Metabolites identified across pooled tissues of the bottlebrush Callistemon rigidus

Callistemon rigidus is a bottlebrush shrub in the myrtle family (Myrtaceae), a group known for tannins, flavonoids and phloroglucinol derivatives. Extracts from several tissues were profiled by liquid chromatography with tandem mass spectrometry, and the compounds were named by matching their fragment spectra to reference libraries. The result is a combined catalogue of compounds found in the plant, not a comparison between tissues.

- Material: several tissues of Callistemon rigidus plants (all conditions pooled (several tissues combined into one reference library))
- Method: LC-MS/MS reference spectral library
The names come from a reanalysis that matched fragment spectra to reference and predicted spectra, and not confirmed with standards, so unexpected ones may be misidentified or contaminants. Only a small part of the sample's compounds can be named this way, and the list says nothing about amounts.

- 3,4,5-Trimethoxyphenol
- 3,5-Di-O-galloylshikimic acid
- 3-O-Methylquercetin
- 4-Oxododecanedioic acid
- 5'-Methylthioadenosine
- Adenine
- Arginine
- Aspartic acid
- Azelaic acid
- CAR 2:0
- Choline
- Citramalic acid
- Citric acid
- Ellagic acid
- Epigallocatechin
- Fragransin B2
- Gallic acid
- Glutamic acid
- Histidine
- Jasmonic acid
- Methyl ferulate
- Methyl gallate
- Myrtucommulone B
- N-Acetylphenylalanine
- N-Monomethylarginine
- N6-Threonylcarbamoyladenosine
- Nothofagin
- Pantothenic acid
- Phenylalanine
- Phloretin
- Proline
- Quinic acid
- Resveratrol
- Riboflavin
- Sebacic acid
- Secoisolariciresinol
- Sinapaldehyde
- Suberic acid
- Syringaldehyde
- Syringic acid
- Tryptophan
- Undecanedioic acid

Galloyl compounds stand out: gallic acid, methyl gallate, ellagic acid and 3,5-di-O-galloylshikimic acid are building blocks or breakdown products of the hydrolysable tannins typical of the myrtle family. Myrtucommulone B belongs to the acylphloroglucinols, which are characteristic of Myrtaceae. The names come from spectral library matches on tissues pooled together, so they indicate presence but say nothing about amounts or which organ a compound came from.